Triticum aestivum T-complex protein 1 subunit delta (LOC123164486) [A0A1D6CXJ5]

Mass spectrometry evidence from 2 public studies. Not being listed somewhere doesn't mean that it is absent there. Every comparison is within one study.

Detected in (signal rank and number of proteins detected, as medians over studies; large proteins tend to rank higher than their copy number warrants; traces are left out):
root  no. 340 of 6100 (1 study)
leaf  no. 390 of 4100 (1 study)

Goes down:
drought (20% PEG-6000, 8 days) vs control, in leaves of hydroponically grown wheat seedlings (cultivar Leningradskaya 6): 1.5x (n=3)